**Mfap3l (Microfibrillar-associated protein 3-like), Mus musculus [Q9D3X9]**

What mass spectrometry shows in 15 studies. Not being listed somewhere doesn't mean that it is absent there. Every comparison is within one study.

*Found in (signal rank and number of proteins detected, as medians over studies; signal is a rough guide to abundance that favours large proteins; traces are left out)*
- cortex | no. 4000 of 6700 (1 study)
- cerebral cortex | no. 4000 of 6300 (1 study)
- hippocampus | no. 4600 of 7600 (2 studies, 4400 to 4700)
- cytotoxic T cells | no. 4200 of 6000 (1 study)
- kidney tubules | no. 4400 of 6600 (1 study)
- podocytes | no. 4700 of 7400 (1 study)
- retina | no. 4800 of 7300 (1 study)
- cortical neurons | no. 5800 of 8600 (1 study)
- brain | no. 6300 of 9400 (3 studies, 3600 to 7300)
- kidney | no. 7200 of 11000 (1 study)

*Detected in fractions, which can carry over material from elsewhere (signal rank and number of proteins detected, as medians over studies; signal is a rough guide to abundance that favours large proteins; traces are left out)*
- striatum, synaptosomes | no. 460 of 7800 (1 study)

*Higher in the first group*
- membrane fraction of bone marrow cells from INR leukemic mice co-cultured with bone marrow endothelial cells; Compound 27 Elovl1 inhibitor (7 days) vs vehicle: 2.7-fold (n=3)
- kidney of male mice; ischemia-reperfusion injury vs sham, both on methionine-deprived diet: 1.5-fold (n=3)

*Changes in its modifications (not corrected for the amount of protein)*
- S298 phosphorylation (Q9D3X9): cortex of 4-6 week-old mice; TrkC D240A;D242A knock-in vs wild type: 1.3-fold lower (n=4)
- S298+S307 phosphorylation (Q9D3X9): cortex of 4-6 week-old mice; TrkC D240A;D242A knock-in vs wild type: 1.4-fold lower (n=4)